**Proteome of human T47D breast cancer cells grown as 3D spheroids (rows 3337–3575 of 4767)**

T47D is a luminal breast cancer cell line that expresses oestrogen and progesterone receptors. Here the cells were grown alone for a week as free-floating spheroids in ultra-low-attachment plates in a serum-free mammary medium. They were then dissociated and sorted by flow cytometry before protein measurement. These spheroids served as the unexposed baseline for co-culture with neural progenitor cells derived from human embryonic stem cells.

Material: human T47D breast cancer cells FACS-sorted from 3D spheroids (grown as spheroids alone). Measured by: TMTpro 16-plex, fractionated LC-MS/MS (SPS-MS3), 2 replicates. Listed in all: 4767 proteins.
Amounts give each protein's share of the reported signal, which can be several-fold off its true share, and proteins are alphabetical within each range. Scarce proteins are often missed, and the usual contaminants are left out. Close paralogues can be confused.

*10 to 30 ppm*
- AAGAB, Alpha- and gamma-adaptin-binding protein p34
- ABHD12, Lysophosphatidylserine lipase ABHD12
- ACSF3, Malonate--CoA ligase ACSF3, mitochondrial
- ACTR1B, Beta-centractin
- ADISSP, Adipose-secreted signaling protein
- ADRM1, Proteasomal ubiquitin receptor ADRM1
- AFF4, AF4/FMR2 family member 4
- AHCTF1, Protein ELYS
- AHR, Aryl hydrocarbon receptor
- AIDA, Axin interactor, dorsalization-associated protein
- ANK2, Ankyrin-2
- ANKS1A, Ankyrin repeat and SAM domain-containing protein 1A
- ANXA9, Annexin A9
- ARAP1, Arf-GAP with Rho-GAP domain, ANK repeat and PH domain-containing protein 1
- ARHGAP29, Rho GTPase-activating protein 29
- ARMC8, Armadillo repeat-containing protein 8
- ASAP1, Arf-GAP with SH3 domain, ANK repeat and PH domain-containing protein 1
- ASB6, Ankyrin repeat and SOCS box protein 6
- ASCC3, Activating signal cointegrator 1 complex subunit 3
- ATAD2B, ATPase family AAA domain-containing protein 2B
- ATE1, Arginyl-tRNA--protein transferase 1
- ATG16L1, Autophagy-related protein 16-1
- B4GALT1, Beta-1,4-galactosyltransferase 1
- BAG2, BAG family molecular chaperone regulator 2
- BCAS3, BCAS3 microtubule associated cell migration factor
- BIRC6, Dual E2 ubiquitin-conjugating enzyme/E3 ubiquitin-protein ligase BIRC6
- BLOC1S1, Biogenesis of lysosome-related organelles complex 1 subunit 1
- BRAT1, Integrator complex assembly factor BRAT1
- C2orf49, Ashwin
- CASC3, Protein CASC3
- CCDC117, Coiled-coil domain-containing protein 117
- CCDC124, Coiled-coil domain-containing protein 124
- CCM2, Cerebral cavernous malformations 2 protein
- CCNH, Cyclin-H
- CDK4, Cyclin-dependent kinase 4
- CDK6, Cyclin-dependent kinase 6
- CDKN2A, Cyclin-dependent kinase inhibitor 2A
- CEP170B, Centrosomal protein of 170 kDa protein B
- CHAC2, Glutathione-specific gamma-glutamylcyclotransferase 2
- CHML, Rab proteins geranylgeranyltransferase component A 2
- CLTB, Clathrin light chain B
- CNOT6L, CCR4-NOT transcription complex subunit 6-like
- COL7A1, Collagen alpha-1(VII) chain
- COMMD9, COMM domain-containing protein 9
- COPS7B, COP9 signalosome complex subunit 7b
- COX7A2, Cytochrome c oxidase subunit 7A2, mitochondrial
- CPPED1, Serine/threonine-protein phosphatase CPPED1
- CREB1, Cyclic AMP-responsive element-binding protein 1
- CRLF3, Cytokine receptor-like factor 3
- CTH, Cystathionine gamma-lyase
- CTSC, Dipeptidyl peptidase 1
- CUTC, Copper homeostasis protein cutC homolog
- DDHD1, Phospholipase DDHD1
- DDT, D-dopachrome decarboxylase
- DDX10, Probable ATP-dependent RNA helicase DDX10
- DIABLO, Diablo IAP-binding mitochondrial protein
- DICER1, Endoribonuclease Dicer
- DNAJC17, DnaJ homolog subfamily C member 17
- DNM1, Dynamin-1
- DOCK9, Dedicator of cytokinesis protein 9
- DUS2, tRNA-dihydrouridine(20) synthase [NAD(P)+]-like
- EGFR, Epidermal growth factor receptor
- EHHADH, Peroxisomal bifunctional enzyme
- ELMO1, Engulfment and cell motility protein 1
- ELOA, Elongin-A
- EMD, Emerin
- ENTPD5, Nucleoside diphosphate phosphatase ENTPD5
- EPHA10, Ephrin type-A receptor 10
- GALNS, N-acetylgalactosamine-6-sulfatase
- GALNT3, Polypeptide N-acetylgalactosaminyltransferase 3
- GATD1, Glutamine amidotransferase-like class 1 domain-containing protein 1
- GBP2, Guanylate-binding protein 2
- GCA, Grancalcin
- GEMIN4, Gem-associated protein 4
- GIGYF1, GRB10-interacting GYF protein 1
- GINS3, DNA replication complex GINS protein PSF3
- GLYR1, Cytokine-like nuclear factor N-PAC
- GNAI3, Guanine nucleotide-binding protein G(i) subunit alpha-3
- GNB1L, Guanine nucleotide-binding protein subunit beta-like protein 1
- GNL2, Nucleolar GTP-binding protein 2
- GNL3L, Guanine nucleotide-binding protein-like 3-like protein
- GNPTG, N-acetylglucosamine-1-phosphotransferase subunit gamma
- GOLGA6L2, Golgin subfamily A member 6-like protein 2
- GPATCH8, G patch domain-containing protein 8
- GPR107, Protein GPR107
- GTF3C2, General transcription factor 3C polypeptide 2
- H1-0, Histone H1.0
- HACL1, 2-hydroxyacyl-CoA lyase 1
- HAUS4, HAUS augmin-like complex subunit 4
- HAUS5, HAUS augmin-like complex subunit 5
- HDHD5, Haloacid dehalogenase-like hydrolase domain-containing 5
- HLA-C, HLA class I histocompatibility antigen, C alpha chain
- HOMER3, Homer protein homolog 3
- HPS6, BLOC-2 complex member HPS6
- HS2ST1, Heparan sulfate 2-O-sulfotransferase 1
- HSP90AA4P, Putative heat shock protein HSP 90-alpha A4
- HTT, Huntingtin
- IGF2BP3, Insulin-like growth factor 2 mRNA-binding protein 3
- IGFBP7, Insulin-like growth factor-binding protein 7
- INTS14, Integrator complex subunit 14
- INTS9, Integrator complex subunit 9
- IPO11, Importin-11
- IPO8, Importin-8
- ISY1, Pre-mRNA-splicing factor ISY1 homolog
- ITFG2, KICSTOR complex protein ITFG2
- JPT1, Jupiter microtubule associated homolog 1
- KCTD10, BTB/POZ domain-containing adapter for CUL3-mediated RhoA degradation protein 3
- KCTD15, BTB/POZ domain-containing protein KCTD15
- KIF1C, Kinesin-like protein KIF1C
- KIF3A, Kinesin-like protein KIF3A
- KNL1, Outer kinetochore KNL1 complex subunit KNL1
- KPNA3, Importin subunit alpha-4
- KYAT1, Kynurenine--oxoglutarate transaminase 1
- LAMB2, Laminin subunit beta-2
- LIN7C, Protein lin-7 homolog C
- LLGL1, Lethal(2) giant larvae protein homolog 1
- LRWD1, Leucine-rich repeat and WD repeat-containing protein 1
- LUC7L, Putative RNA-binding protein Luc7-like 1
- MAN1A2, Mannosyl-oligosaccharide 1,2-alpha-mannosidase IB
- MAP1A, Microtubule-associated protein 1A
- MAP3K7, Mitogen-activated protein kinase kinase kinase 7
- MAPK13, Mitogen-activated protein kinase 13
- MBD2, Methyl-CpG-binding domain protein 2
- MICAL3, [F-actin]-monooxygenase MICAL3
- MIF4GD, MIF4G domain-containing protein
- MINDY1, Ubiquitin carboxyl-terminal hydrolase MINDY-1
- MLYCD, Malonyl-CoA decarboxylase, mitochondrial
- MOB4, MOB-like protein phocein
- MRPL49, Large ribosomal subunit protein mL49
- MRPS2, Small ribosomal subunit protein uS2m
- MTHFR, Methylenetetrahydrofolate reductase (NADPH)
- MYH3, Myosin-3
- MYH7, Myosin-7
- MYL6B, Myosin light chain 6B
- MYO5A, Unconventional myosin-Va
- NACA4P, Putative nascent polypeptide-associated complex subunit alpha-like protein
- NADSYN1, Glutamine-dependent NAD(+) synthetase
- NAPG, Gamma-soluble NSF attachment protein
- NBEAL2, Neurobeachin-like protein 2
- NDUFA5, NADH dehydrogenase [ubiquinone] 1 alpha subcomplex subunit 5
- NECAP1, Adaptin ear-binding coat-associated protein 1
- NFIC, Nuclear factor 1 C-type
- NOC4L, Nucleolar complex protein 4 homolog
- NOL3, Nucleolar protein 3
- NOL7, U3 small nucleolar RNA-associated protein NOL7
- NPTN, Neuroplastin
- NT5DC2, 5'-nucleotidase domain-containing protein 2
- NUDT2, Bis(5'-nucleosyl)-tetraphosphatase [asymmetrical]
- NUP58, Nucleoporin p58/p45
- OCRL, Inositol polyphosphate 5-phosphatase OCRL
- OSBPL3, Oxysterol-binding protein-related protein 3
- PAK1IP1, p21-activated protein kinase-interacting protein 1
- PAN2, PAN2-PAN3 deadenylation complex catalytic subunit PAN2
- PANK2, Pantothenate kinase 2, mitochondrial
- PATL1, Protein PAT1 homolog 1
- PDK1, [Pyruvate dehydrogenase (acetyl-transferring)] kinase isozyme 1, mitochondrial
- PFDN1, Prefoldin subunit 1
- PHF5A, PHD finger-like domain-containing protein 5A
- PHLDB1, Pleckstrin homology-like domain family B member 1
- PHYH, Phytanoyl-CoA dioxygenase, peroxisomal
- PLEKHM2, Pleckstrin homology domain-containing family M member 2
- POLR1G, DNA-directed RNA polymerase I subunit RPA34
- POP4, Ribonuclease P protein subunit p29
- PPIH, Peptidyl-prolyl cis-trans isomerase H
- PPP1R21, Protein phosphatase 1 regulatory subunit 21
- PPP1R2B, Protein phosphatase inhibitor 2 family member B
- PRORP, Mitochondrial ribonuclease P catalytic subunit
- PRPF18, Pre-mRNA-splicing factor 18
- PRUNE2, Protein prune homolog 2
- PUM2, Pumilio homolog 2
- RAB22A, Ras-related protein Rab-22A
- RALBP1, RalA-binding protein 1
- RBBP9, Serine hydrolase RBBP9
- RBM45, RNA-binding protein 45
- REEP6, Receptor expression-enhancing protein 6
- RHOA, Transforming protein RhoA
- RIPK2, Receptor-interacting serine/threonine-protein kinase 2
- RMDN3, Regulator of microtubule dynamics protein 3
- RMI2, RecQ-mediated genome instability protein 2
- RNASEH2A, Ribonuclease H2 subunit A
- RNASEH2B, Ribonuclease H2 subunit B
- RNASET2, Ribonuclease T2
- RNF169, E3 ubiquitin-protein ligase RNF169
- RP2, Protein XRP2
- RPS27, Small ribosomal subunit protein eS27
- RRP12, RRP12-like protein
- RRP7A, Ribosomal RNA-processing protein 7 homolog A
- RTF2, Replication termination factor 2
- SAMD4A, Protein Smaug homolog 1
- SAR1A, Small COPII coat GTPase SAR1A
- SCPEP1, Retinoid-inducible serine carboxypeptidase
- SDF2L1, Stromal cell-derived factor 2-like protein 1
- SEC22B, Vesicle-trafficking protein SEC22b
- SEMA4G, Semaphorin-4G
- SFXN1, Sideroflexin-1
- SHKBP1, SH3KBP1-binding protein 1
- SIAE, Sialate O-acetylesterase
- SMYD3, Histone-lysine N-methyltransferase SMYD3
- SNX18, Sorting nexin-18
- SORCS2, VPS10 domain-containing receptor SorCS2
- SORL1, Sortilin-related receptor
- SPANXB1, Sperm protein associated with the nucleus on the X chromosome B1
- SRC, Proto-oncogene tyrosine-protein kinase Src
- SSR4, Translocon-associated protein subunit delta
- STAMBPL1, AMSH-like protease
- STEEP1, STING ER exit protein
- STK39, STE20/SPS1-related proline-alanine-rich protein kinase
- TACSTD2, Tumor-associated calcium signal transducer 2
- TAF9, Transcription initiation factor TFIID subunit 9
- TAOK1, Serine/threonine-protein kinase TAO1
- TBC1D2B, TBC1 domain family member 2B
- TMED8, Protein TMED8
- TOX4, TOX high mobility group box family member 4
- TRIM24, Transcription intermediary factor 1-alpha
- TRIM32, E3 ubiquitin-protein ligase TRIM32
- TRIM4, E3 ubiquitin-protein ligase TRIM4
- TRMT1L, tRNA (guanine(27)-N(2))-dimethyltransferase
- TRRAP, Transformation/transcription domain-associated protein
- TRUB1, Pseudouridylate synthase TRUB1
- TSEN2, tRNA-splicing endonuclease subunit Sen2
- TSR2, Pre-rRNA-processing protein TSR2 homolog
- TTC9C, Tetratricopeptide repeat protein 9C
- TUBGCP3, Gamma-tubulin complex component 3
- TUFT1, Tuftelin
- TUT7, Terminal uridylyltransferase 7
- TYMP, Thymidine phosphorylase
- UBE2D3, Ubiquitin-conjugating enzyme E2 D3
- UBE2S, Ubiquitin-conjugating enzyme E2 S
- UCKL1, Uridine-cytidine kinase-like 1
- UPP1, Uridine phosphorylase 1
- UXS1, UDP-glucuronic acid decarboxylase 1
- VAMP8, Vesicle-associated membrane protein 8
- WDR70, WD repeat-containing protein 70
- WDR89, WD repeat-containing protein 89
- WIPF2, WAS/WASL-interacting protein family member 2
- WRAP53, Telomerase Cajal body protein 1
- ZBTB7A, Zinc finger and BTB domain-containing protein 7A
- ZC3HC1, Zinc finger C3HC-type protein 1
- ZMIZ1, Zinc finger MIZ domain-containing protein 1